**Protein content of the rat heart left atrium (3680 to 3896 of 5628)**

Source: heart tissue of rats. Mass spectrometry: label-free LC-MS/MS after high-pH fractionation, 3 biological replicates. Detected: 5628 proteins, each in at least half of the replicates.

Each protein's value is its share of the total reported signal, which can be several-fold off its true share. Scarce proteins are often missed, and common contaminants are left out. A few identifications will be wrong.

| Gene name | Description | Abundance (ppm) | Seen in |
| --- | --- | --- | --- |
| Wipi1 | WD repeat domain, phosphoinositide interacting 1 | 8.6 | 3/3 |
| Tes | testis derived transcript | 8.6 | 3/3 |
| Itgb2 | integrin, beta 2 | 8.6 | 3/3 |
| ENSRNOG00000049614 | inter-alpha (globulin) inhibitor H5 | 8.6 | 3/3 |
| Arhgef10l | Rho guanine nucleotide exchange factor (GEF) 10-like | 8.5 | 3/3 |
| Mast4 | microtubule associated serine/threonine kinase family member 4 | 8.5 | 3/3 |
| Nubp1 | nucleotide binding protein 1 | 8.5 | 3/3 |
| Akr7a3 | aldo-keto reductase family 7, member A3 (aflatoxin aldehyde reductase) | 8.5 | 3/3 |
| Nup35 | nucleoporin 35 | 8.5 | 3/3 |
| Nemf | nuclear export mediator factor | 8.5 | 3/3 |
| Rcbtb2 | RCC1 and BTB domain-containing protein 2 | 8.5 | 3/3 |
| Arhgap5 | Rho GTPase activating protein 5 | 8.5 | 3/3 |
| Vamp2 | Vesicle-associated membrane protein 2 | 8.5 | 3/3 |
| Osbpl11 | oxysterol binding protein-like 11 | 8.5 | 3/3 |
| Slc25a19 | solute carrier family 25 (mitochondrial thiamine pyrophosphate carrier), member 19 | 8.5 | 3/3 |
| Fam98c | family with sequence similarity 98, member C | 8.5 | 3/3 |
| Lsm12 | LSM12 homolog (S. cerevisiae) | 8.4 | 3/3 |
| Fcho2 | FCH domain only 2 | 8.4 | 3/3 |
| Clcc1 | chloride channel CLIC-like 1 | 8.4 | 3/3 |
| Commd1 | copper metabolism (Murr1) domain containing 1 | 8.4 | 3/3 |
| Anapc2 | anaphase promoting complex subunit 2 | 8.4 | 3/3 |
| Nefl | Neurofilament light polypeptide | 8.4 | 3/3 |
| Gng10 | guanine nucleotide binding protein (G protein), gamma 10 | 8.4 | 3/3 |
| Tcn2 | transcobalamin 2 | 8.4 | 3/3 |
| Sec61a2 | Sec61 alpha 2 subunit (S. cerevisiae) | 8.4 | 3/3 |
| Nsdhl | NAD(P) dependent steroid dehydrogenase-like | 8.4 | 3/3 |
| Caskin2 | cask-interacting protein 2 | 8.4 | 3/3 |
| Higd2a | HIG1 hypoxia inducible domain family, member 2A | 8.4 | 3/3 |
| Dcun1d1 | DCN1, defective in cullin neddylation 1, domain containing 1 | 8.4 | 3/3 |
| Plin5 | Perilipin-5 | 8.4 | 3/3 |
| Cab39l | calcium binding protein 39-like | 8.4 | 3/3 |
| Tmem14c | transmembrane protein 14C | 8.4 | 3/3 |
| Rab28 | RAB28, member RAS oncogene family | 8.3 | 3/3 |
| Gpx7 | glutathione peroxidase 7 | 8.3 | 3/3 |
| Trappc1 | Trafficking protein particle complex subunit 1 | 8.3 | 3/3 |
| Frmd5 | FERM domain containing 5 | 8.3 | 3/3 |
| Rbms2 | RNA binding motif, single stranded interacting protein 2 | 8.3 | 3/3 |
| Etfrf1 | LYR motif containing 5 | 8.3 | 3/3 |
| "SEPT4" | septin 3 | 8.3 | 3/3 |
| Vps39 | vacuolar protein sorting 39 homolog (S. cerevisiae) | 8.3 | 3/3 |
| Hdac6 | histone deacetylase 6 | 8.3 | 3/3 |
| Lpcat3 | Lysophospholipid acyltransferase 5 | 8.3 | 3/3 |
| LOC306766 | hypothetical LOC306766 | 8.3 | 3/3 |
| Adar | adenosine deaminase, RNA-specific | 8.3 | 3/3 |
| ENSRNOG00000005920 | Uncharacterized protein | 8.3 | 3/3 |
| Cstf2 | cleavage stimulation factor, 3 pre-RNA subunit 2 | 8.3 | 3/3 |
| Rbmxl1 | RNA binding motif protein, X-linked-like 1B | 8.3 | 3/3 |
| Tmem2 | transmembrane protein 2 | 8.2 | 3/3 |
| Card19 | similar to RIKEN cDNA 1110007C09 | 8.2 | 3/3 |
| Rbm25 | RNA binding motif protein 25 | 8.2 | 3/3 |
| Marveld1 | MARVEL (membrane-associating) domain containing 1 | 8.2 | 3/3 |
| Hax1 | HCLS1-associated protein X-1 | 8.2 | 3/3 |
| Fcna | ficolin A | 8.2 | 3/3 |
| Clip2 | CAP-GLY domain containing linker protein 2 | 8.2 | 3/3 |
| Mrm2 | FtsJ RNA methyltransferase homolog 2 (E. coli) | 8.2 | 3/3 |
| Ripk2 | receptor-interacting serine-threonine kinase 2 | 8.2 | 3/3 |
| Supt6h | suppressor of Ty 6 homolog (S. cerevisiae) | 8.2 | 3/3 |
| Hcarg | COMM domain-containing protein 5-like | 8.2 | 3/3 |
| Phf5a | PHD finger protein 5A | 8.2 | 3/3 |
| Fkbp7 | FK506 binding protein 7 | 8.2 | 3/3 |
| Gid8 | GID complex subunit 8 | 8.1 | 3/3 |
| Srrm1 | serine/arginine repetitive matrix 1 | 8.1 | 3/3 |
| Nufip2 | similar to 82-kD FMRP Interacting Protein | 8.1 | 3/3 |
| Smyd2 | N-lysine methyltransferase SMYD2 | 8.1 | 3/3 |
| Mknk1 | MAP kinase-interacting serine/threonine kinase 1 | 8.1 | 3/3 |
| Vamp8 | vesicle-associated membrane protein 8 | 8.1 | 3/3 |
| Maged2 | melanoma antigen, family D, 2 | 8.1 | 3/3 |
| RGD1564804 | similar to chromosome 1 open reading frame 50 | 8.1 | 3/3 |
| Prpf4 | pre-mRNA processing factor 4 | 8.1 | 3/3 |
| Tmcc3 | transmembrane and coiled-coil domain family 3 | 8.1 | 3/3 |
| Hsbp1 | heat shock factor binding protein 1 | 8.1 | 3/3 |
| Atrn | attractin | 8.1 | 3/3 |
| Snrpb2 | small nuclear ribonucleoprotein polypeptide B | 8.1 | 3/3 |
| Rbm17 | RNA binding motif protein 17 | 8.1 | 3/3 |
| Dhrs9 | dehydrogenase/reductase (SDR family) member 9 | 8.1 | 3/3 |
| Ppp1r8 | protein phosphatase 1, regulatory subunit 8 | 8 | 3/3 |
| Gamt | guanidinoacetate N-methyltransferase | 8 | 3/3 |
| Rfk | riboflavin kinase | 8 | 3/3 |
| Arhgap10 | Rho GTPase activating protein 10 | 8 | 3/3 |
| Jpt2 | Jupiter microtubule associated homolog 2 | 8 | 3/3 |
| Tbc1d17 | TBC1 domain family, member 17 | 8 | 3/3 |
| Ermp1 | endoplasmic reticulum metallopeptidase 1 | 8 | 3/3 |
| Abhd18 | hypothetical protein LOC499602 | 8 | 3/3 |
| Zc3hav1 | zinc finger CCCH type, antiviral 1 | 8 | 3/3 |
| Tbx5 |  | 8 | 3/3 |
| Mvb12b | multivesicular body subunit 12B | 8 | 3/3 |
| Plod1 | procollagen-lysine, 2-oxoglutarate 5-dioxygenase 1 | 8 | 3/3 |
| Sfxn1 | sideroflexin 1 | 7.9 | 3/3 |
| Cwf19l1 | CWF19-like 1, cell cycle control (S. pombe) | 7.9 | 3/3 |
| Nup43 | nucleoporin 43 | 7.9 | 3/3 |
| Gfer | FAD-linked sulfhydryl oxidase ALR | 7.9 | 3/3 |
| Lsm14a | LSM14A, SCD6 homolog A (S. cerevisiae) | 7.9 | 3/3 |
| Psmb8 | proteasome (prosome, macropain) subunit, beta type, 8 | 7.9 | 3/3 |
| Masp2 | mannan-binding lectin serine peptidase 2 | 7.9 | 3/3 |
| Aup1 | ancient ubiquitous protein 1 | 7.9 | 3/3 |
| Kras | Kirsten rat sarcoma viral oncogene | 7.9 | 2/3 |
| Eif4ebp2 | eukaryotic translation initiation factor 4E binding protein 2 | 7.9 | 3/3 |
| Zc2hc1a | zinc finger, C2HC-type containing 1A | 7.9 | 3/3 |
| Luc7l3 | LUC7-like 3 (S. cerevisiae) | 7.9 | 3/3 |
| Vps52 | Vacuolar protein sorting-associated protein 52 homolog | 7.9 | 3/3 |
| Steap3 | STEAP family member 3, metalloreductase | 7.9 | 3/3 |
| Parp12 | poly (ADP-ribose) polymerase family, member 12 | 7.8 | 3/3 |
| Smarca2 | SWI/SNF related, matrix associated, actin dependent regulator of chromatin, subfamily a, member 2 | 7.8 | 3/3 |
| Gbp7 | similar to guanylate binding protein family, member 6 | 7.8 | 3/3 |
| Ccdc43 | coiled-coil domain containing 43 | 7.8 | 3/3 |
| Ppp1r37 | Protein phosphatase 1 regulatory subunit 37 | 7.8 | 3/3 |
| Pdia5 | Protein disulfide-isomerase A5 | 7.8 | 3/3 |
| Stk4 | serine/threonine kinase 4 | 7.8 | 3/3 |
| Igfbp3 | insulin-like growth factor binding protein 3 | 7.8 | 3/3 |
| Herc2 | HECT and RLD domain containing E3 ubiquitin protein ligase 2 | 7.8 | 3/3 |
| Scly | Selenocysteine lyase | 7.8 | 3/3 |
| Fem1a | fem-1 homolog a (C. elegans) | 7.8 | 3/3 |
| Fmr1 | fragile X mental retardation 1 | 7.8 | 3/3 |
| Mrpl18 | mitochondrial ribosomal protein L18 | 7.8 | 3/3 |
| Lifr | leukemia inhibitory factor receptor alpha | 7.8 | 3/3 |
| Mrps11 | mitochondrial ribosomal protein S11 | 7.8 | 3/3 |
| Raver1 | Ribonucleoprotein PTB-binding 1 | 7.8 | 3/3 |
| Dmtn | dematin actin binding protein | 7.8 | 3/3 |
| Nbeal1 | neurobeachin-like 1 | 7.7 | 3/3 |
| Prpf4b | pre-mRNA processing factor 4B | 7.7 | 3/3 |
| Sfr1 | SWI5-dependent recombination repair 1 | 7.7 | 3/3 |
| Gabpa | GA binding protein transcription factor, alpha subunit | 7.7 | 3/3 |
| Esam | Endothelial cell-selective adhesion molecule | 7.7 | 3/3 |
| Praf2 | PRA1 domain family, member 2 | 7.7 | 3/3 |
| Ubl5 | ubiquitin-like 5 | 7.7 | 3/3 |
| Papola | poly (A) polymerase alpha | 7.7 | 3/3 |
| Ap3s2 | adaptor-related protein complex 3, sigma 2 subunit | 7.7 | 3/3 |
| Pfdn4 | prefoldin subunit 4 | 7.7 | 3/3 |
| Tsc22d1 | TSC22 domain family protein 1 | 7.7 | 3/3 |
| Gpm6a | Neuronal membrane glycoprotein M6-a | 7.7 | 3/3 |
| Rsl1d1l1 | Uncharacterized protein | 7.7 | 3/3 |
| Timp2 | Metalloproteinase inhibitor 2 | 7.7 | 3/3 |
| U2surp | U2 snRNP-associated SURP domain containing | 7.6 | 3/3 |
| Fut11 | GDP-fucose protein O-fucosyltransferase 4 | 7.6 | 3/3 |
| Smcr8 | Smith-Magenis syndrome chromosome region, candidate 8 | 7.6 | 3/3 |
| Tmem70 | transmembrane protein 70 | 7.6 | 3/3 |
| Smarca5 | SWI/SNF related, matrix associated, actin dependent regulator of chromatin, subfamily a, member 5 | 7.6 | 3/3 |
| Plbd2 | phospholipase B domain containing 2 | 7.6 | 3/3 |
| Gatm | glycine amidinotransferase (L-arginine:glycine amidinotransferase) | 7.6 | 3/3 |
| RGD1311527 | methionine--tRNA ligase, mitochondrial-like | 7.6 | 3/3 |
| Mrps14 | mitochondrial ribosomal protein S14 | 7.6 | 3/3 |
| Hbe1 | hemoglobin, epsilon 1 | 7.6 | 3/3 |
| Farp1 | FERM, ARHGEF and pleckstrin domain-containing protein 1 | 7.6 | 3/3 |
| Usp39 | ubiquitin specific peptidase 39 | 7.6 | 3/3 |
| Pdcd4 | programmed cell death 4 | 7.6 | 3/3 |
| Gimap8 | GTPase IMAP family member 8 | 7.6 | 3/3 |
| Rpa2 | Replication protein A 32 kDa subunit | 7.5 | 3/3 |
| Rilpl1 | Rab interacting lysosomal protein-like 1 | 7.5 | 3/3 |
| Pdcl3 | phosducin-like 3 | 7.5 | 3/3 |
| Nras | neuroblastoma ras oncogene | 7.5 | 3/3 |
| Sbf1 | SET binding factor 1 | 7.5 | 3/3 |
| ENSRNOG00000050387 | similar to guanylate binding protein family, member 6 | 7.5 | 3/3 |
| Dnajb5 | DnaJ (Hsp40) homolog, subfamily B, member 5 | 7.5 | 3/3 |
| Bax | Bcl2-associated X protein | 7.5 | 3/3 |
| Oxld1 | oxidoreductase-like domain containing 1 | 7.5 | 3/3 |
| Bcas3 | breast carcinoma amplified sequence 3 | 7.5 | 3/3 |
| Qsox1 | Sulfhydryl oxidase 1 | 7.5 | 3/3 |
| Sike1 | Suppressor of IKBKE 1 | 7.5 | 3/3 |
| Olfml1 | olfactomedin-like 1 | 7.5 | 3/3 |
| Ighmbp2 | immunoglobulin mu binding protein 2 | 7.5 | 3/3 |
| Sdhaf1 | Succinate dehydrogenase assembly factor 1, mitochondrial | 7.4 | 3/3 |
| Git2 | G protein-coupled receptor kinase interacting ArfGAP 2 | 7.4 | 3/3 |
| Arl6ip1 | ADP-ribosylation factor-like 6 interacting protein 1 | 7.4 | 2/3 |
| Chpt1 | choline phosphotransferase 1 | 7.4 | 3/3 |
| Exoc6b | exocyst complex component 6B | 7.4 | 3/3 |
| Gatsl2 | GATS protein-like 2 | 7.4 | 3/3 |
| Nucks1 | nuclear casein kinase and cyclin-dependent kinase substrate 1 | 7.4 | 3/3 |
| Pgm2l1 | phosphoglucomutase 2-like 1 | 7.4 | 3/3 |
| Cdc42bpa | CDC42 binding protein kinase alpha | 7.3 | 3/3 |
| Shroom3 | shroom family member 3 | 7.3 | 3/3 |
| Tmf1 | TATA element modulatory factor 1 | 7.3 | 3/3 |
| Abcb6 | ATP-binding cassette sub-family B member 6 | 7.3 | 3/3 |
| Pde4a | phosphodiesterase 4A, cAMP-specific | 7.3 | 3/3 |
| Smarcd3 | SWI/SNF related, matrix associated, actin dependent regulator of chromatin, subfamily d, member 3 | 7.3 | 3/3 |
| Spats2l | spermatogenesis associated, serine-rich 2-like | 7.3 | 3/3 |
| Zdhhc5 | Palmitoyltransferase ZDHHC5 | 7.3 | 3/3 |
| Ikbip | Inhibitor of nuclear factor kappa-B kinase-interacting protein | 7.3 | 3/3 |
| Arf6 | ADP-ribosylation factor 6 | 7.3 | 3/3 |
| GLTP | Glycolipid transfer protein | 7.3 | 2/3 |
| Stag2 | stromal antigen 2 | 7.3 | 3/3 |
| Dbn1 | drebrin 1 | 7.3 | 3/3 |
| Nudcd1 | NudC domain containing 1 | 7.3 | 3/3 |
| Fbxo7 | F-box only protein 7 | 7.3 | 3/3 |
| Nr3c1 | nuclear receptor subfamily 3, group C, member 1 | 7.3 | 3/3 |
| Rbm12 | RNA binding motif protein 12 | 7.3 | 3/3 |
| Lipt1 | lipoyltransferase 1 | 7.3 | 3/3 |
| Necap1 | NECAP endocytosis associated 1 | 7.3 | 3/3 |
| Vps50 | Syndetin | 7.3 | 3/3 |
| Npm3 | nucleophosmin/nucleoplasmin, 3 | 7.3 | 3/3 |
| Fam40b | striatin interacting protein 2 | 7.2 | 3/3 |
| Snapin | SNAP-associated protein | 7.2 | 3/3 |
| Mphosph8 | M-phase phosphoprotein 8 | 7.2 | 3/3 |
| Cep131 | centrosomal protein 131 | 7.2 | 3/3 |
| Cdc16 | cell division cycle 16 | 7.2 | 3/3 |
| Prkar2b | cAMP-dependent protein kinase type II-beta regulatory subunit | 7.2 | 3/3 |
| Smad4 | SMAD family member 4 | 7.2 | 3/3 |
| Ogdhl | oxoglutarate dehydrogenase-like | 7.2 | 3/3 |
| Trim47 | tripartite motif-containing 47 | 7.2 | 3/3 |
| Pde6d | phosphodiesterase 6D, cGMP-specific, rod, delta | 7.2 | 3/3 |
| Snw1 | SNW domain containing 1 | 7.2 | 3/3 |
| Fam160b2 | family with sequence similarity 160, member B2 | 7.2 | 3/3 |
| Ggps1 | Geranylgeranyl pyrophosphate synthase | 7.2 | 3/3 |
| Selenon | selenoprotein N, 1 | 7.2 | 3/3 |
| Cyp4b1 | Cytochrome P450 4B1 | 7.2 | 3/3 |
| Cyp4f5 | cytochrome P450, family 4, subfamily f, polypeptide 5 | 7.2 | 3/3 |
| Alkbh3 | Alpha-ketoglutarate-dependent dioxygenase alkB homolog 3 | 7.2 | 3/3 |
| Wipi2 | WD repeat domain phosphoinositide-interacting protein 2 | 7.1 | 3/3 |
| Nudt18 | 8-oxo-dGDP phosphatase NUDT18 | 7.1 | 3/3 |
| Synrg | synergin, gamma | 7.1 | 3/3 |
| Xrcc6 | X-ray repair complementing defective repair in Chinese hamster cells 6 | 7.1 | 3/3 |
| Tab1 | TGF-beta activated kinase 1/MAP3K7 binding protein 1 | 7.1 | 3/3 |
| Cnst | consortin, connexin sorting protein | 7.1 | 3/3 |
| Prpf31 | pre-mRNA processing factor 31 | 7.1 | 3/3 |
| Tp53i3 | Quinone oxidoreductase-like protein 2 | 7.1 | 3/3 |
| Dhx30 | DEAH (Asp-Glu-Ala-His) box helicase 30 | 7.1 | 3/3 |
| Ampd2 | AMP deaminase 2 | 7.1 | 3/3 |
| Galnt2 | polypeptide N-acetylgalactosaminyltransferase 2 | 7.1 | 3/3 |